Ccdc136 (Coiled-coil domain-containing protein 136) in Mus musculus

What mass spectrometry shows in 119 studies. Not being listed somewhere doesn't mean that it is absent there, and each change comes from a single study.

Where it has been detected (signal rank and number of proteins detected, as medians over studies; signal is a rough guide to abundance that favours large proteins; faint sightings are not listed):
• sperm  #610 of 4600 (2 studies, 130 to 1100)
• thalamus  #720 of 5200 (2 studies, 500 to 940)
• testis  #1200 of 4800 (6 studies, 670 to 2600)
• 1-cell embryo  #990 of 2500 (1 study)
• round spermatids  #1800 of 6100 (2 studies, 1400 to 2200)
• frontal cortex  #1700 of 4200 (1 study)
• hypothalamus  #2000 of 6200 (6 studies, 1400 to 3000)
• full-grown oocytes  #1200 of 2200 (1 study)
• mixed forebrain culture  #1500 of 3300 (1 study)
• midbrain  #2000 of 5100 (1 study)
• brain  #2200 of 5800 (31 studies, middle half 1800 to 2700)
• MII oocytes  #1400 of 2300 (1 study)
• cerebral cortex  #2400 of 5600 (12 studies, middle half 1400 to 2900)
• 2-cell embryo  #1600 of 2200 (1 study)
• ventral tegmental area  #1900 of 3200 (1 study)
• cortex  #2200 of 4200 (1 study)
• corpus callosum  #2500 of 5100 (2 studies, 2500 to 2600)
• hippocampus  #2500 of 5000 (20 studies, middle half 2200 to 3200)
• striatum  #2800 of 5400 (6 studies, 2300 to 3600)
• cerebellum  #3100 of 6500 (4 studies, 2900 to 3600)
• prefrontal cortex  #2900 of 5600 (4 studies, 2700 to 3100)
• neural retina  #3200 of 6200 (2 studies, 2700 to 3700)
• cultured hippocampal neurons  #2800 of 4400 (1 study)
• hippocampal neurons  #3700 of 8000 (1 study)
• primary neurons  #4000 of 9200 (1 study)
• hippocampal CA pyramidal cell layer  #2600 of 3800 (1 study)
• kidney glomerulus  #4000 of 8800 (1 study)
• retina  #3300 of 5400 (4 studies, 2300 to 4200)
• dentate gyrus  #3100 of 4700 (1 study)
• cortical neurons  #4300 of 8600 (1 study)
• nucleus accumbens  #3500 of 5400 (1 study)
• kidney  #5700 of 11000 (1 study)

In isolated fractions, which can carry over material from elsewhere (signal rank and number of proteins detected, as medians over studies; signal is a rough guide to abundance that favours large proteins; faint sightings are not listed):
• spinal cord, insoluble fraction  #980 of 3800 (1 study)
• cerebral cortex, synaptoneurosomes  #2000 of 8600 (1 study)

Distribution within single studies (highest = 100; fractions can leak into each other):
• brain 100, liver 31, kidney 25
• bone marrow 100, spleen 86, brain 15

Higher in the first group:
• brain of C57BL/6J mice; 4 weeks vs 1 week of age: 1.9-fold (n=9)
• decellularized extracellular matrix of colon from mice; DSS colitis day 80 vs healthy: quantified only in DSS day 80 (n=5)
• sorted male germ cells from mouse testis; zygotene vs leptotene spermatocytes: 4.6-fold (n=3)
• sorted male germ cells from mouse testis; early pachytene vs zygotene spermatocytes: 2.2-fold (n=3)

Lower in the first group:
• mouse embryonic fibroblasts and early iPSC colonies during reprogramming with Yamanaka factors; CYLD-deficient vs wild-type, day 3 of reprogramming: 3.9-fold (n=3)
• mouse embryonic fibroblasts and early iPSC colonies during reprogramming with Yamanaka factors; CYLD-deficient vs wild-type, day 4 of reprogramming: 3.2-fold (n=3)
• sperm from the cauda epididymis of 8-week-old male mice; Tmem232 knockout vs wild type: 2.5-fold (n=3)
• testis of 11-month-old male mice; human aromatase overexpression (AROM+) vs wild type: 2.2-fold (n=3)
• testes of adult mice; Mov10l1 conditional knockout vs littermate control: 7.3-fold (n=5)
• testis of six-week-old male C57 mice; NHWD870 (4 mg/kg, 3 weeks) vs untreated: 1.4-fold (n=3)

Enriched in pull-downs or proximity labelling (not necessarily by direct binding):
• anti-FLAG pull-downs from testis of adult mice; FLAG knock-in pull-down vs control pull-down: 81-fold (n=2)

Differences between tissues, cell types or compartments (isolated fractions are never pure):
• Mus musculus; isolated brain endothelial cells vs full brain tissue: 9.5-fold lower (n=4)
• Mus musculus synaptic membranes; cerebellum vs hippocampus, males: 1.6-fold lower (n=4)
• Mus musculus; dorsal spinal cord vs dorsal root ganglia: 3-fold higher (n=6)
• Mus musculus; hippocampus vs cerebral cortex: 2-fold lower (n=16)
• Mus musculus; kidney vs brain: 4.1-fold lower (n=2)
• Mus musculus; liver vs brain: 3.2-fold lower (n=2)

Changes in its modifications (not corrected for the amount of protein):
• S42 phosphorylation (Q3TVA9): hippocampus of adult male C57BL/6N mice; pilocarpine-induced status epilepticus vs mock treatment, both 24 h after, diazepam given to both: 1.4-fold lower (n=4)
• T52 phosphorylation (Q3TVA9): hippocampus of adult male C57BL/6N mice; pilocarpine-induced status epilepticus vs mock treatment, both 24 h after, diazepam given to both: 1.6-fold lower (n=4)